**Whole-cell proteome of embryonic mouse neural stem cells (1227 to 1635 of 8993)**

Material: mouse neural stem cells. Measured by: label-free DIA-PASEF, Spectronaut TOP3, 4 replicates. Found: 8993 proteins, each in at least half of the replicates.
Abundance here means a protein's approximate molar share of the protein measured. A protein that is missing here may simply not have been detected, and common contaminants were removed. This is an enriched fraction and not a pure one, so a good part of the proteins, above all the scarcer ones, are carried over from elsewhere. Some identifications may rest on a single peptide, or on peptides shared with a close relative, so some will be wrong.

Map1s [Q8C052]: 0.016%, annotated in: nucleus and cytoplasm; Clint1 [Q99KN9]: 0.016%, annotated in: cytoplasm and perinuclear region; Thop1 [Q8C1A5]: 0.016%, annotated in: cytoplasm; Ap3s1 [Q9DCR2]: 0.016%, annotated in: Golgi and cytoplasmic vesicle membrane; Cul2 [Q9D4H8]: 0.016%, annotated in: nucleus; Cpsf2 [O35218]: 0.016%, annotated in: nucleus; Arid4b [A2CG63]: 0.016%, annotated in: nucleus; Cap1 [P40124]: 0.016%, annotated in: cell membrane; Ldb1 [P70662]: 0.016%, annotated in: nucleus; Prpsap2 [Q8R574]: 0.016%; Aco1 [P28271]: 0.016%, annotated in: cytoplasm and cytosol; Morf4l2 [Q9R0Q4]: 0.016%, annotated in: nucleus; Gar1 [Q9CY66]: 0.016%, annotated in: nucleus and nucleolus; Arl2 [Q9D0J4]: 0.016%, annotated in: mitochondrion and cytoplasm.
Arhgap35 [Q91YM2]: 0.016%, annotated in: cytoplasm and cytoskeleton; Polr2c [P97760]: 0.016%, annotated in: nucleus; Ndufs4 [Q9CXZ1]: 0.016%, annotated in: mitochondrion; Akap12 [Q9WTQ5]: 0.016%, annotated in: cytoplasm and cytoskeleton; Pds5a [Q6A026]: 0.016%, annotated in: nucleus; Kpna4 [O35343]: 0.016%, annotated in: cytoplasm and nucleus; Ubxn7 [Q6P5G6]: 0.016%, annotated in: nucleus; Rad23b [P54728]: 0.016%, annotated in: nucleus and cytoplasm; Ppp4c [P97470]: 0.016%, annotated in: cytoplasm and nucleus; Cip2a [Q8BWY9]: 0.016%, annotated in: cytoplasm and chromosome; Polr2b [Q8CFI7]: 0.016%, annotated in: nucleus; Usp9x [P70398]: 0.016%, annotated in: cytoplasm and cytosol; Psmd9 [Q9CR00]: 0.016%; Samm50 [Q8BGH2]: 0.016%, annotated in: mitochondrion and cytoplasm.
Trip13 [Q3UA06]: 0.016%; Hexa [P29416]: 0.016%, annotated in: lysosome; Acad9 [Q8JZN5]: 0.016%, annotated in: mitochondrion; Rnps1 [Q99M28]: 0.016%, annotated in: nucleus and cytoplasm; Cdk11b [P24788]: 0.015%; Cdv3 [Q4VAA2]: 0.015%, annotated in: cytoplasm; Aimp2 [Q8R010]: 0.015%, annotated in: cytoplasm and cytosol; Msi2 [Q920Q6]: 0.015%, annotated in: cytoplasm; Grsf1 [Q8C5Q4]: 0.015%, annotated in: mitochondrion; Cdh2 [P15116]: 0.015%, annotated in: cell membrane and sarcolemma; Cpsf1 [Q9EPU4]: 0.015%, annotated in: nucleus and nucleoplasm; Dbnl [Q62418]: 0.015%, annotated in: cytoplasm and cytoskeleton; Ppp4r3a [Q6P2K6]: 0.015%, annotated in: cytoplasm and cytoskeleton; Smarcad1 [Q04692]: 0.015%, annotated in: nucleus and chromosome.
Usp39 [Q3TIX9]: 0.015%, annotated in: nucleus; Kif2c [Q922S8]: 0.015%, annotated in: cytoplasm and cytoskeleton; Acaa2 [Q8BWT1]: 0.015%, annotated in: mitochondrion; Nup155 [Q99P88]: 0.015%, annotated in: nucleus and nuclear pore complex; Aacs [Q9D2R0]: 0.015%, annotated in: cytoplasm and cytosol; Rab6b [P61294]: 0.015%, annotated in: Golgi and endoplasmic reticulum; Fnbp1l [Q8K012]: 0.015%, annotated in: cytoplasm and cytoskeleton; Acads [Q07417]: 0.015%, annotated in: mitochondrion; Prpf40a [Q9R1C7]: 0.015%, annotated in: nucleus; Plce1 [Q8K4S1]: 0.015%, annotated in: cytoplasm and cytosol; Ppp2r1b [Q7TNP2]: 0.015%; Stub1 [Q9WUD1]: 0.015%, annotated in: cytoplasm and nucleus; Psap [Q61207]: 0.015%, annotated in: secreted and lysosome; Slc16a1 [P53986]: 0.015%, annotated in: cell membrane and basolateral cell membrane.
Tfrc [Q62351]: 0.015%, annotated in: cell membrane and melanosome; Pitrm1 [Q8K411]: 0.015%, annotated in: mitochondrion; Larp1 [Q6ZQ58]: 0.015%, annotated in: cytoplasm and cytoplasmic granule; Pbx1 [P41778]: 0.015%, annotated in: nucleus; Ppp2r5c [Q60996]: 0.015%, annotated in: nucleus and chromosome; Ppp6r3 [Q922D4]: 0.015%, annotated in: cytoplasm and nucleus; Ppp4r2 [Q0VGB7]: 0.015%, annotated in: cytoplasm and cytoskeleton; Snrpb2 [Q9CQI7]: 0.015%, annotated in: nucleus; Nedd8 [P29595]: 0.015%, annotated in: nucleus; Dhx29 [Q6PGC1]: 0.015%, annotated in: cytoplasm; Arpc3 [Q9JM76]: 0.015%, annotated in: cytoplasm and cytoskeleton; Pclaf [Q9CQX4]: 0.015%, annotated in: nucleus and cytoplasm; Bdh1 [Q80XN0]: 0.015%, annotated in: mitochondrion; Mpdu1 [Q9R0Q9]: 0.015%, annotated in: membrane.
Pfn2 [Q9JJV2]: 0.015%, annotated in: cytoplasm and cytoskeleton; Wbp11 [Q923D5]: 0.015%, annotated in: nucleus and cytoplasm; Eif2b4 [Q61749]: 0.015%, annotated in: cytoplasm and cytosol; Itgb1 [P09055]: 0.015%, annotated in: cell membrane and cell projection; Tyms [P07607]: 0.015%, annotated in: nucleus and cytoplasm; Dctn3 [Q9Z0Y1]: 0.015%, annotated in: cytoplasm and cytoskeleton; Vcan [Q62059]: 0.015%, annotated in: secreted and extracellular space; Sdad1 [Q80UZ2]: 0.015%, annotated in: nucleus and nucleolus; Dtl [Q3TLR7]: 0.015%, annotated in: nucleus and cytoplasm; Tomm40 [Q9QYA2]: 0.015%, annotated in: mitochondrion; Rae1 [Q8C570]: 0.015%, annotated in: cytoplasm and nucleus; Sf3b4 [Q8QZY9]: 0.015%, annotated in: nucleus; Nup50 [Q9JIH2]: 0.015%, annotated in: nucleus and nuclear pore complex; Ubtf [P25976]: 0.015%, annotated in: nucleus and nucleolus.
Lzic [Q8K3C3]: 0.015%; Fxr1 [Q61584]: 0.015%, annotated in: cytoplasm and cytoplasmic ribonucleoprotein granule; Nt5c3b [Q3UFY7]: 0.015%, annotated in: cytoplasm; Lap3 [Q9CPY7]: 0.015%, annotated in: cytoplasm; Itgb1bp1 [O35671]: 0.015%, annotated in: nucleus and cytoplasm; Bcap31 [Q61335]: 0.015%, annotated in: endoplasmic reticulum; Nop2 [Q922K7]: 0.015%, annotated in: nucleus and nucleolus; Sec31a [Q3UPL0]: 0.015%, annotated in: cytoplasm and cytoplasmic vesicle; Cars1 [Q9ER72]: 0.015%, annotated in: cytoplasm; Pbdc1 [Q9D0B6]: 0.015%; Stx12 [Q9ER00]: 0.015%, annotated in: endosome membrane and Golgi; Nova1 [Q9JKN6]: 0.015%, annotated in: nucleus; Ndufv2 [Q9D6J6]: 0.015%, annotated in: mitochondrion; Copg1 [Q9QZE5]: 0.015%, annotated in: cytoplasm and cytosol.
Pccb [Q99MN9]: 0.015%, annotated in: mitochondrion; Son [Q9QX47]: 0.015%, annotated in: nucleus; Nit2 [Q9JHW2]: 0.015%, annotated in: cytoplasm; Crkl [P47941]: 0.015%; Rab2a [P53994]: 0.015%, annotated in: endoplasmic reticulum and melanosome; Znf428 [Q8C1M2]: 0.015%; G6pdx [Q00612]: 0.015%, annotated in: cytoplasm and cytosol; Sms [P97355]: 0.015%; Suclg2 [Q9Z2I8]: 0.015%, annotated in: mitochondrion; Src [P05480]: 0.014%, annotated in: cell membrane and mitochondrion; Utp15 [Q8C7V3]: 0.014%, annotated in: nucleus and nucleolus; Cenpk [Q9ESN5]: 0.014%, annotated in: nucleus and chromosome; Mtco2 [P00405]: 0.014%, annotated in: mitochondrion; Nek6 [Q9ES70]: 0.014%, annotated in: cytoplasm and nucleus.
Efhd2 [Q9D8Y0]: 0.014%, annotated in: membrane raft; Eif1ax [Q8BMJ3]: 0.014%, annotated in: cytoplasm; Glud1 [P26443]: 0.014%, annotated in: mitochondrion and endoplasmic reticulum; Hgs [Q99LI8]: 0.014%, annotated in: cytoplasm and early endosome membrane; Snrpd3 [P62320]: 0.014%, annotated in: cytoplasm and cytosol; Ap1m1 [P35585]: 0.014%, annotated in: Golgi and cytoplasmic vesicle; Ndufb5 [Q9CQH3]: 0.014%, annotated in: mitochondrion; Actbl2 [Q8BFZ3]: 0.014%, annotated in: cytoplasm and cytoskeleton; Akap8 [Q9DBR0]: 0.014%, annotated in: nucleus and nucleolus; Sec23b [Q9D662]: 0.014%, annotated in: cytoplasmic vesicle and copii-coated vesicle membrane; Ndufb3 [Q9CQZ6]: 0.014%, annotated in: mitochondrion; Stk39 [Q9Z1W9]: 0.014%, annotated in: cytoplasm and nucleus; Map1lc3b [Q9CQV6]: 0.014%, annotated in: cytoplasmic vesicle and autophagosome membrane; Gorasp2 [Q99JX3]: 0.014%, annotated in: Golgi and endoplasmic reticulum.
Mob2 [Q8VI63]: 0.014%, annotated in: nucleus and cytoplasm; Sod2 [P09671]: 0.014%, annotated in: mitochondrion; Hspbp1 [Q99P31]: 0.014%; Actl6a [Q9Z2N8]: 0.014%, annotated in: nucleus; Cherp [Q8CGZ0]: 0.014%, annotated in: cytoplasm and perinuclear region; Gng2 [P63213]: 0.014%, annotated in: cell membrane; Smu1 [Q3UKJ7]: 0.014%, annotated in: cytoplasm and nucleus; Ndufaf2 [Q59J78]: 0.014%, annotated in: mitochondrion; Nup54 [Q8BTS4]: 0.014%, annotated in: nucleus and nuclear pore complex; Hmox2 [O70252]: 0.014%, annotated in: microsome membrane and endoplasmic reticulum; Ndufb6 [Q3UIU2]: 0.014%, annotated in: mitochondrion; Ddx20 [Q9JJY4]: 0.014%, annotated in: cytoplasm and nucleus; Gkap1 [Q9JMB0]: 0.014%, annotated in: Golgi; Mepce [Q8K3A9]: 0.014%, annotated in: nucleus.
Cnbp [P53996]: 0.014%, annotated in: nucleus and cytoplasm; Cbx5 [Q61686]: 0.014%, annotated in: nucleus and chromosome; Cyb5a [P56395]: 0.014%, annotated in: endoplasmic reticulum and microsome membrane; Pgap1 [Q3UUQ7]: 0.014%, annotated in: endoplasmic reticulum; Srgap2 [Q91Z67]: 0.014%, annotated in: cell membrane and cell projection; Nanp [Q9CPT3]: 0.014%; Nop56 [Q9D6Z1]: 0.014%, annotated in: nucleus and nucleolus; Gtf2b [P62915]: 0.014%, annotated in: nucleus and chromosome; Aarsd1 [Q3THG9]: 0.014%, annotated in: cytoplasm; Pepd [Q11136]: 0.014%; Scrib [Q80U72]: 0.014%, annotated in: cell membrane and cell junction; Tlr5 [Q9JLF7]: 0.014%, annotated in: membrane; Plpp3 [Q99JY8]: 0.014%, annotated in: cell membrane and basolateral cell membrane; U2af1 [Q9D883]: 0.014%, annotated in: nucleus.
Sec61a1 [P61620]: 0.014%, annotated in: endoplasmic reticulum; Ehmt1 [Q5DW34]: 0.014%, annotated in: nucleus and chromosome; Slc25a11 [Q9CR62]: 0.014%, annotated in: mitochondrion; Pgm2 [Q7TSV4]: 0.014%, annotated in: cytoplasm and cytosol; Xrcc5 [P27641]: 0.014%, annotated in: nucleus and nucleolus; Aif1l [Q9EQX4]: 0.014%, annotated in: cytoplasm and cytoskeleton; Ints11 [Q9CWS4]: 0.014%, annotated in: nucleus and cytoplasm; Akr7a2 [Q8CG76]: 0.014%, annotated in: mitochondrion and Golgi; Limd2 [Q8BGB5]: 0.014%, annotated in: cytoplasm and nucleus; Ube4b [Q9ES00]: 0.014%, annotated in: cytoplasm and nucleus; Snx5 [Q9D8U8]: 0.014%, annotated in: endosome and early endosome; Brf2 [Q3UAW9]: 0.014%, annotated in: nucleus; Prrc2a [Q7TSC1]: 0.014%, annotated in: cytoplasm and nucleus; Scarb2 [O35114]: 0.014%, annotated in: lysosome.
Fto [Q8BGW1]: 0.014%, annotated in: nucleus and cytoplasm; Wiz [O88286]: 0.014%, annotated in: nucleus; Prpf38a [Q4FK66]: 0.014%, annotated in: nucleus; Slc25a1 [Q8JZU2]: 0.014%, annotated in: mitochondrion; Zyx [Q62523]: 0.014%, annotated in: cytoplasm and cytoskeleton; Mta1 [Q8K4B0]: 0.014%, annotated in: nucleus and cytoplasm; Exosc4 [Q921I9]: 0.014%, annotated in: cytoplasm and nucleus; Pitpnb [P53811]: 0.014%, annotated in: Golgi and endoplasmic reticulum; Crnkl1 [P63154]: 0.014%, annotated in: nucleus; Smarce1 [O54941]: 0.014%, annotated in: nucleus; Aldoc [P05063]: 0.014%; Sec23ip [Q6NZC7]: 0.014%, annotated in: cytoplasmic vesicle and copii-coated vesicle membrane; Lyar [Q08288]: 0.014%, annotated in: nucleus and nucleolus; Rcor2 [Q8C796]: 0.014%, annotated in: nucleus.
Zc3h18 [Q0P678]: 0.014%, annotated in: nucleus; Ipo11 [Q8K2V6]: 0.014%, annotated in: cytoplasm and nucleus; Gsta4 [P24472]: 0.014%, annotated in: cytoplasm; Dgcr8 [Q9EQM6]: 0.014%, annotated in: nucleus and nucleolus; Uqcr10 [Q8R1I1]: 0.014%, annotated in: mitochondrion; Dctpp1 [Q9QY93]: 0.014%, annotated in: cytoplasm and cytosol; Rbm19 [Q8R3C6]: 0.014%, annotated in: nucleus and nucleolus; Elavl3 [Q60900]: 0.014%; Ssbp3 [Q9D032]: 0.014%, annotated in: nucleus; Stt3b [Q3TDQ1]: 0.014%, annotated in: endoplasmic reticulum; Nipsnap1 [O55125]: 0.014%, annotated in: mitochondrion; Tia1 [P52912]: 0.014%, annotated in: nucleus and cytoplasm; Pum1 [Q80U78]: 0.014%, annotated in: cytoplasm and p-body; Phf6 [Q9D4J7]: 0.014%, annotated in: nucleus and nucleolus.
Epb41l2 [O70318]: 0.014%, annotated in: cytoplasm and cytoskeleton; Cpne3 [Q8BT60]: 0.014%, annotated in: nucleus and cytoplasm; Pfkm [P47857]: 0.014%, annotated in: cytoplasm and cell projection; Ythdf3 [Q8BYK6]: 0.014%, annotated in: cytoplasm and cytosol; Ubxn1 [Q922Y1]: 0.014%, annotated in: cytoplasm; Gclm [O09172]: 0.014%; Dnph1 [Q80VJ3]: 0.014%, annotated in: cytoplasm and nucleus; Znf326 [O88291]: 0.014%, annotated in: nucleus; Nampt [Q99KQ4]: 0.014%, annotated in: nucleus and cytoplasm; Tnpo3 [Q6P2B1]: 0.014%, annotated in: nucleus and cytoplasm; Pmm2 [Q9Z2M7]: 0.013%, annotated in: cytoplasm; Thumpd3 [P97770]: 0.013%, annotated in: cytoplasm; Bcl2l13 [P59017]: 0.013%, annotated in: mitochondrion; Klc2 [O88448]: 0.013%, annotated in: cytoplasm and cytoskeleton.
Tmod3 [Q9JHJ0]: 0.013%, annotated in: cytoplasm and cytoskeleton; Chchd3 [Q9CRB9]: 0.013%, annotated in: mitochondrion and cytoplasm; Acy1 [Q99JW2]: 0.013%, annotated in: cytoplasm; Btf3l4 [Q9CQH7]: 0.013%; Tm9sf4 [Q8BH24]: 0.013%, annotated in: membrane and Golgi; Mtco1 [P00397]: 0.013%, annotated in: mitochondrion; Sap30bp [Q02614]: 0.013%, annotated in: nucleus; Gga1 [Q8R0H9]: 0.013%, annotated in: Golgi and endosome membrane; Uqcrq [Q9CQ69]: 0.013%, annotated in: mitochondrion; Rab9a [Q9R0M6]: 0.013%, annotated in: cell membrane and endoplasmic reticulum; Nxn [P97346]: 0.013%, annotated in: cytoplasm and cytosol; Cisd2 [Q9CQB5]: 0.013%, annotated in: endoplasmic reticulum and mitochondrion; Cggbp1 [Q8BHG9]: 0.013%, annotated in: nucleus; Rrbp1 [Q99PL5]: 0.013%, annotated in: endoplasmic reticulum.
Snrpc [Q62241]: 0.013%, annotated in: nucleus; Xpo7 [Q9EPK7]: 0.013%, annotated in: cytoplasm and nucleus; Add2 [Q9QYB8]: 0.013%, annotated in: cytoplasm and cytoskeleton; Acot7 [Q91V12]: 0.013%, annotated in: cytoplasm and cytosol; Carmil1 [Q6EDY6]: 0.013%, annotated in: cytoplasm and cytoskeleton; Snx12 [O70493]: 0.013%, annotated in: membrane; Tagln3 [Q9R1Q8]: 0.013%; Dynll2 [Q9D0M5]: 0.013%, annotated in: cytoplasm and cytoskeleton; Cops8 [Q8VBV7]: 0.013%, annotated in: cytoplasm and nucleus; Atat1 [Q8K341]: 0.013%, annotated in: cytoplasm and membrane; Oard1 [Q8R5F3]: 0.013%, annotated in: nucleus and nucleoplasm; Pgm1 [Q9D0F9]: 0.013%, annotated in: cytoplasm; Epm2aip1 [Q8VEH5]: 0.013%, annotated in: endoplasmic reticulum; Pmvk [Q9D1G2]: 0.013%, annotated in: cytoplasm and cytosol.
Ccdc6 [D3YZP9]: 0.013%, annotated in: cytoplasm and cytoskeleton; Ufc1 [Q9CR09]: 0.013%; Wdhd1 [P59328]: 0.013%, annotated in: nucleus and nucleoplasm; Ppp1r12a [Q9DBR7]: 0.013%, annotated in: cytoplasm and cytoskeleton; Capn2 [O08529]: 0.013%, annotated in: cytoplasm and cell membrane; Smarcb1 [Q9Z0H3]: 0.013%, annotated in: nucleus; Cadm1 [Q8R5M8]: 0.013%, annotated in: cell membrane and synaptic cell membrane; Fbxo22 [Q78JE5]: 0.013%, annotated in: cytoplasm and myofibril; Ppp2r5e [Q61151]: 0.013%, annotated in: cytoplasm; Morc2a [Q69ZX6]: 0.013%, annotated in: nucleus and cytoplasm; Scfd1 [Q8BRF7]: 0.013%, annotated in: cytoplasm and endoplasmic reticulum; Nudt3 [Q9JI46]: 0.013%, annotated in: cytoplasm and nucleus; Letm1 [Q9Z2I0]: 0.013%, annotated in: mitochondrion; Cdc123 [Q8CII2]: 0.013%, annotated in: cytoplasm.
Far1 [Q922J9]: 0.013%, annotated in: peroxisome; Papss1 [Q60967]: 0.013%; Spag7 [Q7TNE3]: 0.013%, annotated in: nucleus; Praf2 [Q9JIG8]: 0.013%, annotated in: endosome membrane; Nusap1 [Q9ERH4]: 0.013%, annotated in: cytoplasm and nucleus; Ciapin1 [Q8WTY4]: 0.013%, annotated in: cytoplasm and nucleus; Vps29 [Q9QZ88]: 0.013%, annotated in: cytoplasm and membrane; Irgq [Q8VIM9]: 0.013%, annotated in: lysosome and cytoplasmic vesicle; Dhrs4 [Q99LB2]: 0.013%, annotated in: peroxisome; Ndufc2 [Q9CQ54]: 0.013%, annotated in: mitochondrion; Cstf3 [Q99LI7]: 0.013%, annotated in: nucleus; Ube2r2 [Q6ZWZ2]: 0.013%; Gnl1 [P36916]: 0.013%; Crk [Q64010]: 0.013%, annotated in: cytoplasm and cell membrane.
Dctn4 [Q8CBY8]: 0.013%, annotated in: cytoplasm and cytoskeleton; Gapvd1 [Q6PAR5]: 0.013%, annotated in: membrane and endosome; Ubl5 [Q9EPV8]: 0.013%, annotated in: cytoplasm and nucleus; Dis3l2 [Q8CI75]: 0.013%, annotated in: cytoplasm and p-body; Cnot3 [Q8K0V4]: 0.013%, annotated in: nucleus and cytoplasm; Epb41l3 [Q9WV92]: 0.013%, annotated in: cytoplasm and cytoskeleton; Ndufa8 [Q9DCJ5]: 0.013%, annotated in: mitochondrion; Sec23a [Q01405]: 0.013%, annotated in: cytoplasmic vesicle and copii-coated vesicle membrane; Nudt16l1 [Q8VHN8]: 0.013%, annotated in: nucleus; Uso1 [Q9Z1Z0]: 0.013%, annotated in: cytoplasm and cytosol; Rock2 [P70336]: 0.013%, annotated in: cytoplasm and cell membrane; Eif2b5 [Q8CHW4]: 0.013%, annotated in: cytoplasm and cytosol; Sin3a [Q60520]: 0.013%, annotated in: nucleus and nucleolus; Znf219 [Q6IQX8]: 0.013%, annotated in: nucleus.
Txndc5 [Q91W90]: 0.013%, annotated in: endoplasmic reticulum; Pdxdc1 [Q99K01]: 0.013%; Clpp [O88696]: 0.013%, annotated in: mitochondrion; Ppp1r8 [Q8R3G1]: 0.013%, annotated in: nucleus; Pdcd10 [Q8VE70]: 0.013%, annotated in: cytoplasm and Golgi; Pcyox1l [Q8C7K6]: 0.013%, annotated in: secreted; Hk1 [P17710]: 0.013%, annotated in: mitochondrion and cytoplasm; Rbm5 [Q91YE7]: 0.013%, annotated in: nucleus; Anxa6 [P14824]: 0.013%, annotated in: cytoplasm and melanosome; Ppp1r14b [Q62084]: 0.013%, annotated in: cytoplasm; Nop58 [Q6DFW4]: 0.013%, annotated in: nucleus and nucleolus; Nae1 [Q8VBW6]: 0.013%, annotated in: cell membrane; Csk [P41241]: 0.013%, annotated in: cytoplasm and cell membrane; Aldh6a1 [Q9EQ20]: 0.013%, annotated in: mitochondrion.
Git1 [Q68FF6]: 0.013%, annotated in: cytoplasm and presynapse; Cdc42ep4 [Q9JM96]: 0.013%, annotated in: endomembrane system and cytoplasm; Cab39l [Q9DB16]: 0.013%; Nr2f1 [Q60632]: 0.013%, annotated in: nucleus; Papola [Q61183]: 0.013%, annotated in: nucleus; Pkn2 [Q8BWW9]: 0.013%, annotated in: cytoplasm and nucleus; Nup160 [Q9Z0W3]: 0.013%, annotated in: nucleus and nuclear pore complex; Prdx5 [P99029]: 0.013%, annotated in: mitochondrion and cytoplasm; Dck [P43346]: 0.013%, annotated in: nucleus; Lsm14b [Q8CGC4]: 0.013%, annotated in: cytoplasm and cytoplasmic ribonucleoprotein granule; Fads1 [Q920L1]: 0.013%, annotated in: endoplasmic reticulum and mitochondrion; Igbp1 [Q61249]: 0.013%, annotated in: cytoplasm; Myo5a [Q99104]: 0.013%; Atp6v1e1 [P50518]: 0.013%, annotated in: apical cell membrane and cytoplasmic vesicle.
Larp4 [Q8BWW4]: 0.013%, annotated in: cytoplasm and stress granule; Actr1b [Q8R5C5]: 0.013%, annotated in: cytoplasm and cytoskeleton; Epha4 [Q03137]: 0.013%, annotated in: cell membrane and cell projection; Gdpd1 [Q9CRY7]: 0.013%, annotated in: cytoplasm and membrane; Irf2bpl [Q8K3X4]: 0.013%, annotated in: nucleus; Coro1a [O89053]: 0.013%, annotated in: cytoplasm and cytoskeleton; Myof [Q69ZN7]: 0.013%, annotated in: cell membrane and nucleus; Ptn [P63089]: 0.013%, annotated in: secreted; Hprt1 [P00493]: 0.012%, annotated in: cytoplasm; Ptpa [P58389]: 0.012%, annotated in: cytoplasm and nucleus; Psmb3 [Q9R1P1]: 0.012%, annotated in: cytoplasm and nucleus; Znf638 [Q61464]: 0.012%, annotated in: nucleus; Huwe1 [Q7TMY8]: 0.012%, annotated in: cytoplasm and nucleus; Cops7b [Q8BV13]: 0.012%, annotated in: cytoplasm and nucleus.
Nup35 [Q8R4R6]: 0.012%, annotated in: nucleus and nuclear pore complex; Cops6 [O88545]: 0.012%, annotated in: cytoplasm and nucleus; Ahsa2 [Q8N9S3]: 0.012%; Rnaseh2b [Q80ZV0]: 0.012%, annotated in: nucleus; Ddi2 [A2ADY9]: 0.012%, annotated in: cytoplasm and cytosol; Gtf3c4 [Q8BMQ2]: 0.012%, annotated in: nucleus; Gpm6b [P35803]: 0.012%, annotated in: membrane and cell membrane; Gon4l [Q9DB00]: 0.012%, annotated in: nucleus; Ptprf [A2A8L5]: 0.012%, annotated in: membrane; Rnf214 [Q8BFU3]: 0.012%; Xpnpep1 [Q6P1B1]: 0.012%, annotated in: cytoplasm and cytosol; Map2k2 [Q63932]: 0.012%, annotated in: cytoplasm and membrane; Ap3d1 [O54774]: 0.012%, annotated in: cytoplasm and Golgi; Sdhd [Q9CXV1]: 0.012%, annotated in: mitochondrion.
Hdac1 [O09106]: 0.012%, annotated in: nucleus; Ctnna2 [Q61301]: 0.012%, annotated in: cell membrane and cytoplasm; Kpna1 [Q60960]: 0.012%, annotated in: cytoplasm and nucleus; Arhgef2 [Q60875]: 0.012%, annotated in: cytoplasm and cytoskeleton; Exosc9 [Q9JHI7]: 0.012%, annotated in: cytoplasm and nucleus; Prp4k [Q61136]: 0.012%, annotated in: nucleus and chromosome; Slc25a12 [Q8BH59]: 0.012%, annotated in: mitochondrion; Dbi [P31786]: 0.012%, annotated in: endoplasmic reticulum and Golgi; Phactr4 [Q501J7]: 0.012%, annotated in: cytoplasm and cell projection; Lancl2 [Q9JJK2]: 0.012%, annotated in: nucleus and cytoplasm; Morf4l1 [P60762]: 0.012%, annotated in: nucleus; Gtf2f1 [Q3THK3]: 0.012%, annotated in: nucleus; Luc7l [Q9CYI4]: 0.012%; Ndufa12 [Q7TMF3]: 0.012%, annotated in: mitochondrion.
Gabarapl2 [P60521]: 0.012%, annotated in: cytoplasmic vesicle and autophagosome; Ecpas [Q6PDI5]: 0.012%, annotated in: endoplasmic reticulum and endosome; Lztfl1 [Q9JHQ5]: 0.012%, annotated in: cytoplasm; Nup88 [Q8CEC0]: 0.012%, annotated in: nucleus and nuclear pore complex; Lrch2 [Q3UMG5]: 0.012%; Ehmt2 [Q9Z148]: 0.012%, annotated in: nucleus and chromosome; Lmnb2 [P21619]: 0.012%, annotated in: nucleus; Slc4a1 [P04919]: 0.012%, annotated in: cell membrane and basolateral cell membrane; Tomm34 [Q9CYG7]: 0.012%, annotated in: cytoplasm and mitochondrion; Cyfip1 [Q7TMB8]: 0.012%, annotated in: cytoplasm and perinuclear region; Itga6 [Q61739]: 0.012%, annotated in: cell membrane; Apeh [Q8R146]: 0.012%, annotated in: cytoplasm; Abcd3 [P55096]: 0.012%, annotated in: peroxisome; Osgep [Q8BWU5]: 0.012%, annotated in: cytoplasm and nucleus.
Anapc5 [Q8BTZ4]: 0.012%, annotated in: nucleus and cytoplasm; Tk1 [P04184]: 0.012%, annotated in: cytoplasm; Agps [Q8C0I1]: 0.012%, annotated in: peroxisome; Cd81 [P35762]: 0.012%, annotated in: cell membrane and basolateral cell membrane; Scp2 [P32020]: 0.012%, annotated in: cytoplasm and peroxisome; Aip [O08915]: 0.012%, annotated in: cytoplasm; Rprd1a [Q8VDS4]: 0.012%, annotated in: nucleus; Ube2o [Q6ZPJ3]: 0.012%, annotated in: cytoplasm and nucleus; Tcf12 [Q61286]: 0.012%, annotated in: nucleus; Exosc2 [Q8VBV3]: 0.012%, annotated in: cytoplasm and nucleus; Ash2l [Q91X20]: 0.012%, annotated in: nucleus; Dr1 [Q91WV0]: 0.012%, annotated in: nucleus; Cul5 [Q9D5V5]: 0.012%, annotated in: nucleus; Vcl [Q64727]: 0.012%, annotated in: cell membrane and cell junction.
Uncharacterized protein C11orf98 homolog (Q9D937): 0.012%; Dhx30 [Q99PU8]: 0.012%, annotated in: cytoplasm and mitochondrion; Sumo2 [P61957]: 0.012%, annotated in: nucleus and pml body; Ddah1 [Q9CWS0]: 0.012%; Pfdn1 [Q9CWM4]: 0.012%; Cthrc1 [Q9D1D6]: 0.012%, annotated in: secreted and extracellular space; Ca2 [P00920]: 0.012%, annotated in: cytoplasm and cell membrane; Iqgap1 [Q9JKF1]: 0.012%, annotated in: cell membrane and nucleus; Ntmt1 [Q8R2U4]: 0.012%, annotated in: nucleus; Sltm [Q8CH25]: 0.012%, annotated in: nucleus; Cabp7 [Q91ZM8]: 0.012%, annotated in: Golgi and cytoplasm; Exoc4 [O35382]: 0.012%, annotated in: midbody and midbody ring; Grb2 [Q60631]: 0.012%, annotated in: nucleus and cytoplasm; Gpx4 [O70325]: 0.012%, annotated in: mitochondrion and cytoplasm.
Bcas2 [Q9D287]: 0.012%, annotated in: nucleus and nucleolus; Atf7ip [Q7TT18]: 0.012%, annotated in: nucleus; Fkbp2 [P45878]: 0.012%, annotated in: endoplasmic reticulum; Ddx18 [Q8K363]: 0.012%, annotated in: nucleus and nucleolus; Kifc1 [Q9QWT9]: 0.012%, annotated in: nucleus and cytoplasm; Macf1 [Q9QXZ0]: 0.012%, annotated in: cytoplasm and cytoskeleton; Lsm2 [O35900]: 0.012%, annotated in: nucleus; Cfdp1 [O88271]: 0.012%, annotated in: chromosome and centromere; Bud31 [Q6PGH1]: 0.012%, annotated in: nucleus; Arih1 [Q9Z1K5]: 0.012%, annotated in: cytoplasm and nucleus; Prpf38b [Q80SY5]: 0.012%, annotated in: nucleus; Nelfa [Q8BG30]: 0.012%, annotated in: nucleus; Pea15 [Q62048]: 0.012%, annotated in: cytoplasm; Paf1 [Q8K2T8]: 0.012%, annotated in: nucleus.
Ppp3ca [P63328]: 0.012%, annotated in: cytoplasm and cell membrane; Eif4g3 [Q80XI3]: 0.012%; Ago1 [Q8CJG1]: 0.012%, annotated in: cytoplasm and p-body.